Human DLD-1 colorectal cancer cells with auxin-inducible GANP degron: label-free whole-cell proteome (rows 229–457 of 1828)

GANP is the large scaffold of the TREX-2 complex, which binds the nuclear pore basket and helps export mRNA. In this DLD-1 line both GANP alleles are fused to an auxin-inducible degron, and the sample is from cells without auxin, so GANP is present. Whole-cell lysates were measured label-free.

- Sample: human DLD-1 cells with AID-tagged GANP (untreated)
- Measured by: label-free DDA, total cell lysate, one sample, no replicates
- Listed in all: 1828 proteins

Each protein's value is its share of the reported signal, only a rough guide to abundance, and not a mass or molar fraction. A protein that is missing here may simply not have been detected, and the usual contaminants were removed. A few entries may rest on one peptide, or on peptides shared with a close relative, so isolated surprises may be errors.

| Rank | Symbol | Protein name | Abundance (ppm) |
| --- | --- | --- | --- |
| 229 | MCM6 | DNA replication licensing factor MCM6 | 940 |
| 230 | PSMC4 | 26S proteasome regulatory subunit 6B | 940 |
| 231 | YARS1 | Tyrosine--tRNA ligase, cytoplasmic | 940 |
| 232 | SF3B1 | Splicing factor 3B subunit 1 | 940 |
| 233 | PSMA1 | Proteasome subunit alpha type-1 | 930 |
| 234 | RPS21 | Small ribosomal subunit protein eS21 | 930 |
| 235 | CAD | Multifunctional protein CAD | 920 |
| 236 | MCM3 | DNA replication licensing factor MCM3 | 920 |
| 237 | IMMT | MICOS complex subunit MIC60 | 910 |
| 238 | PSMC6 | 26S proteasome regulatory subunit 10B | 910 |
| 239 | RPS13 | Small ribosomal subunit protein uS15 | 910 |
| 240 | RPL27A | Large ribosomal subunit protein uL15 | 910 |
| 241 | CTNND1 | Catenin delta-1 | 910 |
| 242 | DHX15 | ATP-dependent RNA helicase DHX15 | 910 |
| 243 | HNRNPA0 | Heterogeneous nuclear ribonucleoprotein A0 | 910 |
| 244 | ABCE1 | ATP-binding cassette sub-family E member 1 | 900 |
| 245 | PSMA6 | Proteasome subunit alpha type-6 | 900 |
| 246 | ACTR3 | Actin-related protein 3 | 900 |
| 247 | MCM2 | DNA replication licensing factor MCM2 | 900 |
| 248 | HADHA | Trifunctional enzyme subunit alpha, mitochondrial | 890 |
| 249 | SET | Protein SET | 890 |
| 250 | RPL23A | Large ribosomal subunit protein uL23 | 890 |
| 251 | IPO7 | Importin-7 | 890 |
| 252 | ALDH18A1 | Delta-1-pyrroline-5-carboxylate synthase | 890 |
| 253 | MCM4 | DNA replication licensing factor MCM4 | 880 |
| 254 | EEF1B2 | Elongation factor 1-beta | 880 |
| 255 | FAT1 | Protocadherin Fat 1 | 880 |
| 256 | RPN2 | Dolichyl-diphosphooligosaccharide--protein glycosyltransferase subunit 2 | 870 |
| 257 | HMGB2 | High mobility group protein B2 | 870 |
| 258 | RPS14 | Small ribosomal subunit protein uS11 | 870 |
| 259 | RAB7A | Ras-related protein Rab-7a | 860 |
| 260 | SERPINH1 | Serpin H1 | 860 |
| 261 | YWHAQ | 14-3-3 protein theta | 850 |
| 262 | QARS1 | Glutamine--tRNA ligase | 840 |
| 263 | RTCB | RNA-splicing ligase RtcB homolog | 840 |
| 264 | RPL30 | Large ribosomal subunit protein eL30 | 840 |
| 265 | MYL6 | Myosin light polypeptide 6 | 830 |
| 266 | ACAA2 | 3-ketoacyl-CoA thiolase, mitochondrial | 830 |
| 267 | SEPTIN2 | Septin-2 | 820 |
| 268 | DDX17 | Probable ATP-dependent RNA helicase DDX17 | 820 |
| 269 | ANP32A | Acidic leucine-rich nuclear phosphoprotein 32 family member A | 810 |
| 270 | EFTUD2 | 116 kDa U5 small nuclear ribonucleoprotein component | 810 |
| 271 | EPS8L2 | Epidermal growth factor receptor kinase substrate 8-like protein 2 | 810 |
| 272 | CAPZB | F-actin-capping protein subunit beta | 810 |
| 273 | FABP5 | Fatty acid-binding protein 5 | 810 |
| 274 | MYOF | Myoferlin | 810 |
| 275 | CORO1C | Coronin-1C | 800 |
| 276 | HSD17B10 | 3-hydroxyacyl-CoA dehydrogenase type-2 | 800 |
| 277 | RUVBL2 | RuvB-like 2 | 800 |
| 278 | BSG | Basigin | 800 |
| 279 | EIF2S1 | Eukaryotic translation initiation factor 2 subunit 1 | 800 |
| 280 | TPT1 | Translationally-controlled tumor protein | 800 |
| 281 | CTNNB1 | Catenin beta-1 | 790 |
| 282 | RPL19 | Large ribosomal subunit protein eL19 | 790 |
| 283 | RPL17 | Large ribosomal subunit protein uL22 | 790 |
| 284 | CBX3 | Chromobox protein homolog 3 | 790 |
| 285 | CTNNA1 | Catenin alpha-1 | 780 |
| 286 | GOT2 | Aspartate aminotransferase, mitochondrial | 780 |
| 287 | SSB | Lupus La protein | 780 |
| 288 | ACAT1 | Acetyl-CoA acetyltransferase, mitochondrial | 780 |
| 289 | GCN1 | Stalled ribosome sensor GCN1 | 770 |
| 290 | G3BP1 | Ras GTPase-activating protein-binding protein 1 | 770 |
| 291 | SUPT16H | FACT complex subunit SPT16 | 770 |
| 292 | HNRNPDL | Heterogeneous nuclear ribonucleoprotein D-like | 760 |
| 293 | CAPZA1 | F-actin-capping protein subunit alpha-1 | 760 |
| 294 | YBX1 | Y-box-binding protein 1 | 750 |
| 295 | S100A10 | Protein S100-A10 | 750 |
| 296 | DDB1 | DNA damage-binding protein 1 | 750 |
| 297 | CALU | Calumenin | 740 |
| 298 | RPS25 | Small ribosomal subunit protein eS25 | 730 |
| 299 | RPL10 | Large ribosomal subunit protein uL16 | 730 |
| 300 | PDCD6IP | Programmed cell death 6-interacting protein | 730 |
| 301 | DDOST | Dolichyl-diphosphooligosaccharide--protein glycosyltransferase 48 kDa subunit | 730 |
| 302 | RPL28 | Large ribosomal subunit protein eL28 | 720 |
| 303 | PSMC3 | 26S proteasome regulatory subunit 6A | 720 |
| 304 | RPL32 | Large ribosomal subunit protein eL32 | 720 |
| 305 | HNRNPH3 | Heterogeneous nuclear ribonucleoprotein H3 | 720 |
| 306 | CAPN1 | Calpain-1 catalytic subunit | 710 |
| 307 | ETFA | Electron transfer flavoprotein subunit alpha, mitochondrial | 710 |
| 308 | PSMC5 | 26S proteasome regulatory subunit 8 | 710 |
| 309 | SRSF7 | Serine/arginine-rich splicing factor 7 | 710 |
| 310 | COPA | Coatomer subunit alpha | 710 |
| 311 | YWHAB | 14-3-3 protein beta/alpha | 710 |
| 312 | HNRNPD | Heterogeneous nuclear ribonucleoprotein D0 | 700 |
| 313 | GDI2 | Rab GDP dissociation inhibitor beta | 700 |
| 314 | PUF60 | Poly(U)-binding-splicing factor PUF60 | 700 |
| 315 | RUVBL1 | RuvB-like 1 | 700 |
| 316 | APEX1 | DNA repair nuclease/redox regulator APEX1 | 700 |
| 317 | RPLP0 | Large ribosomal subunit protein uL10 | 690 |
| 318 | RSL1D1 | Ribosomal L1 domain-containing protein 1 | 690 |
| 319 | PSMD2 | 26S proteasome non-ATPase regulatory subunit 2 | 690 |
| 320 | SF3B3 | Splicing factor 3B subunit 3 | 690 |
| 321 | RANBP1 | Ran-specific GTPase-activating protein | 690 |
| 322 | RPL27 | Large ribosomal subunit protein eL27 | 690 |
| 323 | NAP1L4 | Nucleosome assembly protein 1-like 4 | 690 |
| 324 | SNRPD2 | Small nuclear ribonucleoprotein Sm D2 | 690 |
| 325 | TARS1 | Threonine--tRNA ligase 1, cytoplasmic | 680 |
| 326 | NARS1 | Asparagine--tRNA ligase, cytoplasmic | 680 |
| 327 | RPS17 | Small ribosomal subunit protein eS17 | 680 |
| 328 | CCAR2 | Cell cycle and apoptosis regulator protein 2 | 680 |
| 329 | RANGAP1 | Ran GTPase-activating protein 1 | 670 |
| 330 | GFPT1 | Glutamine--fructose-6-phosphate aminotransferase [isomerizing] 1 | 670 |
| 331 | CDC42 | Cell division control protein 42 homolog | 670 |
| 332 | CNDP2 | Cytosolic non-specific dipeptidase | 670 |
| 333 | EIF3I | Eukaryotic translation initiation factor 3 subunit I | 670 |
| 334 | MCM5 | DNA replication licensing factor MCM5 | 670 |
| 335 | PSMA5 | Proteasome subunit alpha type-5 | 670 |
| 336 | PSMC2 | 26S proteasome regulatory subunit 7 | 660 |
| 337 | MARS1 | Methionine--tRNA ligase, cytoplasmic | 660 |
| 338 | LAP3 | Cytosol aminopeptidase | 660 |
| 339 | DARS1 | Aspartate--tRNA ligase, cytoplasmic | 660 |
| 340 | ACTR2 | Actin-related protein 2 | 660 |
| 341 | HSD17B4 | Peroxisomal multifunctional enzyme type 2 | 660 |
| 342 | ELAVL1 | ELAV-like protein 1 | 650 |
| 343 | SYNCRIP | Heterogeneous nuclear ribonucleoprotein Q | 650 |
| 344 | TRA2B | Transformer-2 protein homolog beta | 650 |
| 345 | LRRC59 | Leucine-rich repeat-containing protein 59 | 640 |
| 346 | ESYT1 | Extended synaptotagmin-1 | 640 |
| 347 | RPL24 | Large ribosomal subunit protein eL24 | 640 |
| 348 | LASP1 | LIM and SH3 domain protein 1 | 640 |
| 349 | PSMA4 | Proteasome subunit alpha type-4 | 630 |
| 350 | TUBB4B | Tubulin beta-4B chain | 630 |
| 351 | FH | Fumarate hydratase, mitochondrial | 630 |
| 352 | PDLIM5 | PDZ and LIM domain protein 5 | 630 |
| 353 | ITGB4 | Integrin beta-4 | 630 |
| 354 | RPL18A | Large ribosomal subunit protein eL20 | 620 |
| 355 | ETFB | Electron transfer flavoprotein subunit beta | 620 |
| 356 | WARS1 | Tryptophan--tRNA ligase, cytoplasmic | 620 |
| 357 | RPL23 | Large ribosomal subunit protein uL14 | 610 |
| 358 | RPL31 | Large ribosomal subunit protein eL31 | 610 |
| 359 | SRRM2 | Serine/arginine repetitive matrix protein 2 | 610 |
| 360 | EIF6 | Eukaryotic translation initiation factor 6 | 610 |
| 361 | MISP | Mitotic interactor and substrate of PLK1 | 600 |
| 362 | PSMA2 | Proteasome subunit alpha type-2 | 600 |
| 363 | FBL | rRNA 2'-O-methyltransferase fibrillarin | 600 |
| 364 | DDX21 | Nucleolar RNA helicase 2 | 590 |
| 365 | TNPO1 | Transportin-1 | 590 |
| 366 | PRPF8 | Pre-mRNA-processing-splicing factor 8 | 590 |
| 367 | SRRT | Serrate RNA effector molecule homolog | 590 |
| 368 | TMPO | c("Lamina-associated polypeptide 2, isoforms beta/gamma | 590 |
| 369 | RPS15 | Small ribosomal subunit protein uS19 | 590 |
| 370 | RPS24 | Small ribosomal subunit protein eS24 | 590 |
| 371 | CNN2 | Calponin-2 | 580 |
| 372 | HDLBP | Vigilin | 580 |
| 373 | TARDBP | TAR DNA-binding protein 43 | 580 |
| 374 | CDC37 | Hsp90 co-chaperone Cdc37 | 580 |
| 375 | KHDRBS1 | KH domain-containing, RNA-binding, signal transduction-associated protein 1 | 570 |
| 376 | BANF1 | Barrier-to-autointegration factor | 570 |
| 377 | ACTN1 | Alpha-actinin-1 | 570 |
| 378 | HNRNPUL2 | Heterogeneous nuclear ribonucleoprotein U-like protein 2 | 560 |
| 379 | CAPNS1 | Calpain small subunit 1 | 560 |
| 380 | DSG2 | Desmoglein-2 | 560 |
| 381 | RCC2 | Protein RCC2 | 560 |
| 382 | CTTN | Src substrate cortactin | 560 |
| 383 | SNU13 | NHP2-like protein 1 | 560 |
| 384 | RPL22 | Large ribosomal subunit protein eL22 | 560 |
| 385 | RNH1 | Ribonuclease inhibitor | 550 |
| 386 | USP5 | Ubiquitin carboxyl-terminal hydrolase 5 | 550 |
| 387 | AHSA1 | Activator of 90 kDa heat shock protein ATPase homolog 1 | 550 |
| 388 | FKBP4 | Peptidyl-prolyl cis-trans isomerase FKBP4 | 540 |
| 389 | ITGB1 | Integrin beta-1 | 540 |
| 390 | RBM14 | RNA-binding protein 14 | 540 |
| 391 | THRAP3 | Thyroid hormone receptor-associated protein 3 | 540 |
| 392 | PSMB6 | Proteasome subunit beta type-6 | 540 |
| 393 | RTRAF | RNA transcription, translation and transport factor protein | 540 |
| 394 | PSMA3 | Proteasome subunit alpha type-3 | 530 |
| 395 | RAB1A | Ras-related protein Rab-1A | 530 |
| 396 | MAPRE1 | Microtubule-associated protein RP/EB family member 1 | 530 |
| 397 | ATP2A2 | Sarcoplasmic/endoplasmic reticulum calcium ATPase 2 | 520 |
| 398 | SLC12A2 | Solute carrier family 12 member 2 | 520 |
| 399 | ACO2 | Aconitate hydratase, mitochondrial | 520 |
| 400 | ARPC1B | Actin-related protein 2/3 complex subunit 1B | 520 |
| 401 | RPL29 | Large ribosomal subunit protein eL29 | 520 |
| 402 | FUS | RNA-binding protein FUS | 520 |
| 403 | SUB1 | Activated RNA polymerase II transcriptional coactivator p15 | 520 |
| 404 | EIF5B | Eukaryotic translation initiation factor 5B | 520 |
| 405 | SLC1A5 | Neutral amino acid transporter B(0) | 520 |
| 406 | PSMB1 | Proteasome subunit beta type-1 | 520 |
| 407 | SF3A1 | Splicing factor 3A subunit 1 | 510 |
| 408 | RCN1 | Reticulocalbin-1 | 510 |
| 409 | PNPT1 | Polyribonucleotide nucleotidyltransferase 1, mitochondrial | 510 |
| 410 | TPP2 | Tripeptidyl-peptidase 2 | 510 |
| 411 | KARS1 | Lysine--tRNA ligase | 510 |
| 412 | SMC2 | Structural maintenance of chromosomes protein 2 | 500 |
| 413 | EIF3B | Eukaryotic translation initiation factor 3 subunit B | 500 |
| 414 | NOLC1 | Nucleolar and coiled-body phosphoprotein 1 | 500 |
| 415 | EIF4B | Eukaryotic translation initiation factor 4B | 500 |
| 416 | GLUD1 | Glutamate dehydrogenase 1, mitochondrial | 490 |
| 417 | MYO1C | Unconventional myosin-Ic | 490 |
| 418 | VAPA | Vesicle-associated membrane protein-associated protein A | 480 |
| 419 | RBBP7 | Histone-binding protein RBBP7 | 480 |
| 420 | USP14 | Ubiquitin carboxyl-terminal hydrolase 14 | 480 |
| 421 | EIF3F | Eukaryotic translation initiation factor 3 subunit F | 480 |
| 422 | ADAR | Double-stranded RNA-specific adenosine deaminase | 480 |
| 423 | SSBP1 | Single-stranded DNA-binding protein, mitochondrial | 480 |
| 424 | PKP3 | Plakophilin-3 | 480 |
| 425 | PSMD7 | 26S proteasome non-ATPase regulatory subunit 7 | 470 |
| 426 | SF1 | Splicing factor 1 | 470 |
| 427 | PPL | Periplakin | 470 |
| 428 | FUBP1 | Far upstream element-binding protein 1 | 470 |
| 429 | HMGN2 | Non-histone chromosomal protein HMG-17 | 470 |
| 430 | C1QBP | Complement component 1 Q subcomponent-binding protein, mitochondrial | 470 |
| 431 | SEPTIN7 | Septin-7 | 460 |
| 432 | GNB1 | Guanine nucleotide-binding protein G(I)/G(S)/G(T) subunit beta-1 | 460 |
| 433 | DNAJA1 | DnaJ homolog subfamily A member 1 | 460 |
| 434 | TUBA1C | Tubulin alpha-1C chain | 460 |
| 435 | CAPRIN1 | Caprin-1 | 460 |
| 436 | H1-4 | Histone H1.4 | 460 |
| 437 | XRN2 | 5'-3' exoribonuclease 2 | 460 |
| 438 | SRP9 | Signal recognition particle 9 kDa protein | 460 |
| 439 | USO1 | General vesicular transport factor p115 | 450 |
| 440 | RPL14 | Large ribosomal subunit protein eL14 | 450 |
| 441 | STRAP | Serine-threonine kinase receptor-associated protein | 450 |
| 442 | PPIF | Peptidyl-prolyl cis-trans isomerase F, mitochondrial | 440 |
| 443 | SLC25A6 | ADP/ATP translocase 3 | 440 |
| 444 | EIF3H | Eukaryotic translation initiation factor 3 subunit H | 430 |
| 445 | ANP32B | Acidic leucine-rich nuclear phosphoprotein 32 family member B | 430 |
| 446 | PDLIM1 | PDZ and LIM domain protein 1 | 430 |
| 447 | TXNL1 | Thioredoxin-like protein 1 | 430 |
| 448 | ALDH7A1 | Alpha-aminoadipic semialdehyde dehydrogenase | 430 |
| 449 | PSMD3 | 26S proteasome non-ATPase regulatory subunit 3 | 420 |
| 450 | EIF3D | Eukaryotic translation initiation factor 3 subunit D | 420 |
| 451 | TUBB3 | Tubulin beta-3 chain | 420 |
| 452 | SRSF6 | Serine/arginine-rich splicing factor 6 | 420 |
| 453 | H1-2 | Histone H1.2 | 420 |
| 454 | STAT1 | Signal transducer and activator of transcription 1-alpha/beta | 420 |
| 455 | CLIC4 | Chloride intracellular channel protein 4 | 420 |
| 456 | VDAC3 | Non-selective voltage-gated ion channel VDAC3 | 420 |
| 457 | EIF2S2 | Eukaryotic translation initiation factor 2 subunit 2 | 420 |